**Cer 17:1;O2/16:0**

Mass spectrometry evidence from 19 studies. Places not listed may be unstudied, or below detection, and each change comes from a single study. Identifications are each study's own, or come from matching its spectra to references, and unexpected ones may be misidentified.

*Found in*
blood plasma (Mus musculus)	3 studies
ear skin (Mus musculus)	2 studies
liver (Mus musculus)	2 studies
whole body (Haemonchus contortus)	1 study
HEK293 cells (Homo sapiens)	1 study
subcutaneous adipose tissue (Homo sapiens)	1 study
visceral adipose tissue (Homo sapiens)	1 study
jejunum lumen (Homo sapiens)	1 study
bone (Homo sapiens)	1 study
intestinal lumen (Homo sapiens)	1 study
stool (Homo sapiens)	1 study
blood plasma (Homo sapiens)	1 study
MIA PaCa-2 cells (Homo sapiens)	1 study
RCC4 cells (Homo sapiens)	1 study
HT-1080 cells (Homo sapiens)	1 study
C2C12 cells (Mus musculus)	1 study
adrenal gland (Mus musculus)	1 study
feces (Mus musculus)	1 study
kidney (Mus musculus)	1 study
small intestine (Mus musculus)	1 study
heart (Mus musculus)	1 study
lung (Mus musculus)	1 study
heart ventricle (Mus musculus)	1 study
bone marrow-derived macrophages (Mus musculus)	1 study

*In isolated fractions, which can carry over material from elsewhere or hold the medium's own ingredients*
heart, mitochondria (Mus musculus)	1 study
kidney cortex, mitochondria (Rattus norvegicus)	1 study

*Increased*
blood plasma of adult male FVB/NJ mice; streptozotocin-induced diabetes (16 weeks) vs non-diabetic vehicle: 2.6x (n=6)

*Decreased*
bone marrow-derived macrophages from mice; LPS plus IFNγ vs untreated: 3.6x (n=4)